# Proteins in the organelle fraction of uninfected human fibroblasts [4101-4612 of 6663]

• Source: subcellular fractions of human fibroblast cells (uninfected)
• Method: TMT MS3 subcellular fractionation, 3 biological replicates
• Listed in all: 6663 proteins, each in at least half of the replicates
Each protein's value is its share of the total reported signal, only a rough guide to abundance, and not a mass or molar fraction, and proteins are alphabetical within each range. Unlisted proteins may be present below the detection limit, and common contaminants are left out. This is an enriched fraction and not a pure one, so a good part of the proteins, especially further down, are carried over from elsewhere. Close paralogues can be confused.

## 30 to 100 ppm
• AACS
• AAGAB
• AAR2
• ABLIM3
• ACACB
• ACAD10
• ACAD8
• ADGRA2
• AGAP3
• AGPAT1
• AK1
• AKAP17A
• AKAP8L
• AMIGO2
• ANAPC10
• ANAPC4
• ANKRD52
• ANKS1A
• AP3M2
• APAF1
• APBB1IP
• APPL1
• ARAF
• ARGLU1
• ARHGAP23
• ARID5B
• ARL13B
• ARL15
• ARPIN
• ATG4B
• BAD
• BBX
• BCAS2
• BCCIP
• BCL2L12
• BCL9L
• BIRC5
• BMPER
• BOLA3
• BORCS5
• BRD1
• BRK1
• BROX
• BTBD2
• BTG3
• BUB1
• C2CD2
• C9orf78
• CAND2
• CBS
• CBX1
• CCDC137
• CCDC25
• CCDC86
• CCDC92
• CCDC9B
• CD274
• CD2BP2
• CD320
• CDC123
• CDC42EP3
• CDCA8
• CDH6
• CDS2
• CEP63
• CERCAM
• CETN2
• CGGBP1
• CHCHD2P9
• CHD1L
• CISD3
• CIZ1
• CLEC11A
• CLN5
• CMC1
• CMC2
• CMTM3
• CNTROB
• COASY
• COL4A1
• COQ9
• CORO2B
• COX11
• COX19
• CPAP
• CPSF3
• CTBP1
• CTBP2
• CTPS2
• CWF19L2
• CYP27A1
• DCAF1
• DCTN5
• DCTN6
• DCUN1D1
• DDX31
• DDX39A
• DDX49
• DDX51
• DDX55
• DEGS1
• DENND5A
• DHPS
• DLG3
• DNAJC25
• DNPEP
• DOK1
• DPF2
• DPY19L4
• DTL
• DUS2
• DUS3L
• EED
• EFEMP2
• EHMT1
• ELL
• ELL2
• ELOB
• ELOC
• EP300
• ERCC6
• EXOSC2
• EXOSC3
• EXOSC9
• EXTL2
• FAM107B
• FAM3A
• FAM98B
• FARP2
• FBLIM1
• FBXL20
• FBXO38
• FBXO5
• FCHSD1
• FIGNL1
• FIS1
• FITM2
• FKBP5
• FLAD1
• FOXP1
• FOXRED1
• FPGS
• FUNDC2
• FZD1
• GABARAPL2
• GATB
• GCAT
• GDAP1
• GEMIN8
• GGA1
• GGT7
• GINM1
• GLI2
• GNAI1
• GNPDA1
• GOLGA7
• GPAA1
• GPR180
• GPR89A
• GPRASP2
• GRB10
• GRB2
• GSDMD
• GTF2H1
• GTF3C2
• GTF3C3
• GTPBP6
• GUK1
• H1-0
• H2AC11
• H2BC20P
• HACD1
• HAGH
• HAUS3
• HAUS4
• HAUS5
• HDAC1
• HDAC7
• HEATR5A
• HINT2
• HLA-C
• HLA-E
• HMCES
• HMGN3
• HNRNPH2
• HSCB
• IBA57
• IDI1
• IER3IP1
• IFT122
• IFT56
• IKBKG
• INPP4A
• INPP5B
• INTS4
• INTS9
• IPO11
• IREB2
• IRGQ
• ISCA2
• ISOC2
• ITPR1
• JAM3
• KATNA1
• KCTD3
• KCTD9
• KDM1B
• KIAA0586
• KIAA0930
• KIF3A
• KIN
• KMT2D
• KRAS
• LANCL1
• LDAF1
• LDLRAP1
• LIN7C
• LIX1L
• LPXN
• LRP2
• LRRC7
• LSM7
• LZTS2
• MADD
• MAN2A2
• MANBA
• MANBAL
• MAP3K6
• MAPRE2
• MARCHF5
• MAST2
• MATN2
• MBD2
• MBLAC2
• MCUR1
• MED16
• MELK
• METTL26
• METTL2A
• METTL3
• MGLL
• MIS18BP1
• MMGT1
• MORF4L1
• MPC2
• MPHOSPH8
• MPV17
• MRM1
• MRPL18
• MRPL32
• MRPL53
• MRPS33
• MSRB3
• MSTO1
• MTFR1
• MTFR1L
• MTHFS
• MTMR1
• MTMR12
• MVD
• MYD88
• NAALADL2
• NAXD
• NCALD
• NCK1
• NDUFAF5
• NDUFB4
• NDUFB5
• NEK4
• NEK6
• NELFA
• NFIC
• NGLY1
• NIP7
• NKTR
• NME3
• NOL9
• NPAT
• NSA2
• NSMAF
• NSMCE3
• NSRP1
• NTM
• NUDT12
• NUP35
• NUP42
• OGFR
• ORC3
• OSBPL6
• OSTF1
• OTUB1
• OTUD6B
• PCLAF
• PDCD4
• PDCD5
• PDCL
• PDRG1
• PELP1
• PGM2L1
• PHF2
• PHF6
• PKMYT1
• PLEKHF2
• PLEKHM1
• PLGRKT
• PNPLA8
• POLB
• POLR1C
• POLR1E
• POM121
• PPIG
• PPIH
• PPM1F
• PPP1R8
• PPP2R5C
• PPP3CB
• PQBP1
• PRKAR1B
• PRKG1
• PRXL2C
• PSMD9
• PSMF1
• PTGES3
• PTGR3
• PTPA
• PTPRA
• PTX3
• QSER1
• R3HCC1
• RABAC1
• RAD23A
• RAD54B
• RALBP1
• RANBP3
• RAPGEF2
• RAPGEF6
• RBBP5
• RBM15B
• RBM42
• RBM5
• RBPJ
• RBPMS
• RCL1
• RCOR3
• REXO2
• REXO4
• RGS10
• RGS19
• RHBDF1
• RIDA
• RILPL1
• RIOK3
• RNF121
• RNGTT
• RPF2
• RPIA
• RPL36AL
• RPP30
• RPS6KC1
• RRP8
• RSPRY1
• RTF2
• SAP18
• SARNP
• SASS6
• SCAP
• SCARA3
• SCD5
• SCLT1
• SDC1
• SEC22A
• SELENOM
• SEMA3D
• SENP3
• SENP6
• SERINC1
• SERPINB1
• SET
• SETDB1
• SF3B6
• SGCD
• SH3D19
• SLBP
• SLC20A1
• SLC25A16
• SLC25A40
• SLC2A10
• SLC30A5
• SLC31A1
• SLC7A11
• SLC7A2
• SLU7
• SMAD4
• SMARCAL1
• SMARCB1
• SMARCD2
• SMG5
• SMNDC1
• SNRNP27
• SNRPC
• SNX11
• SOWAHC
• SPCS1
• SPIN1
• SPRYD3
• SRBD1
• SREK1
• SRFBP1
• SRSF10
• SSH1
• STARD7
• STAT5A
• STC2
• STIM2
• STK25
• SUN1
• SUOX
• SUZ12
• SYNJ2BP
• SYNPO2
• SYTL2
• TAF6
• TANGO6
• TANK
• TAPBP
• TARBP2
• TBC1D17
• TDP1
• TENT5A
• TERF2IP
• TFCP2
• THADA
• THG1L
• TIMM22
• TLE4
• TMED3
• TMEM126A
• TMEM168
• TMEM205
• TMEM209
• TMEM237
• TMEM33
• TMEM41B
• TMEM62
• TMEM63B
• TMT1A
• TOMM6
• TOR3A
• TOX4
• TP53I11
• TRAF3IP1
• TRAF7
• TRAFD1
• TRAPPC13
• TRIM21
• TRIM24
• TRMT5
• TSN
• TSPAN5
• TSR3
• TTC21B
• TTC27
• TTYH3
• TXNDC15
• TXNDC9
• TXNL4A
• UBA7
• UBE2C
• UBE2J1
• UBE2J2
• UBE2L6
• UBE2Q1
• UBXN1
• UBXN6
• UBXN7
• UGCG
• UNC119B
• UNC5B
• UQCC2
• URB1
• UROD
• USP11
• USP32
• UTP11
• VEPH1
• VMA12
• VPS25
• WDR12
• WDR18
• WDR24
• WDR37
• WDR45
• WDR6
• WDR74
• WWC2
• XPNPEP3
• XPR1
• YEATS2
• YTHDC1
• YY1
• ZBTB38
• ZC3HAV1L
• ZEB1
• ZFHX3
• ZFP36L2
• ZMAT2
• ZMYM3
• ZNF217
• ZNF277
• ZNF318
• ZNF532
• ZWILCH